Bacteroides thetaiotaomicron BT_0239 – Thiol:disulfide interchange protein

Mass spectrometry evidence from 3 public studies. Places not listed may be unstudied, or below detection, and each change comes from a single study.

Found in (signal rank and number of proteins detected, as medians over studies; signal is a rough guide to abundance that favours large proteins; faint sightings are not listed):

- cultured cells [no. 1100 of 2000 (2 studies, 1000 to 1100)]

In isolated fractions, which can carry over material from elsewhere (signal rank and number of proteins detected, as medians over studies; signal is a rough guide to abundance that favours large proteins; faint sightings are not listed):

- cultured cells, membranes [no. 420 of 3200 (1 study)]

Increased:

- rokA (glucokinase) deletion vs wild type, in whole cells of Bacteroides thetaiotaomicron VPI-5482: 1.5-fold (n=5)